# Caenorhabditis elegans CELE_T25C12.3 – C-type LECtin

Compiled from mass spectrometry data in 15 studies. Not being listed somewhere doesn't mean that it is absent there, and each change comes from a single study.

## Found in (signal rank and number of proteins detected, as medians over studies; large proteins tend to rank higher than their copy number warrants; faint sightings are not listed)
• intestine  #50 of 2100 (1 study)
• young adult  #330 of 5200 (2 studies, 270 to 390)
• whole animal  #550 of 4100 (2 studies, 530 to 580)
• whole body  #660 of 5100 (3 studies, 580 to 720)
• whole organism  #710 of 4100 (4 studies, 450 to 1700)
• adult worm  #700 of 2100 (1 study)
• larva  #1100 of 3300 (1 study)

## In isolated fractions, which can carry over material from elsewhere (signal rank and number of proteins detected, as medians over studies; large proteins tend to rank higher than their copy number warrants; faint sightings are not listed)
• whole-animal lysate, soluble fraction  #740 of 4000 (1 study)

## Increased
• whole adult C. elegans worms | day 5 vs day 1 of adulthood, wild type | 1.6× (n=4)
• whole adult Caenorhabditis elegans worms fed E. coli HT115 | adult day 12 vs adult day 2, both control RNAi | 1.6× (n=5)

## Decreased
• whole Caenorhabditis elegans worms | ufd-3 mutant vs wild type | 1.6× (n=3)
• whole adult Caenorhabditis elegans worms fed E. coli HT115 | tif-1A RNAi vs control RNAi at adult day 12 | 1.8× (n=5)

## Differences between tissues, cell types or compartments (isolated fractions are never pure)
• Caenorhabditis elegans | gonad vs intestine, single-worm tissue | quantified only in intestine, 1 worm (n=6)
• Caenorhabditis elegans | gonad vs intestine, tissue pooled from five worms | quantified only in intestine, 5 worms (n=4)
• Caenorhabditis elegans | gonad vs intestine | quantified only in intestine (n=3)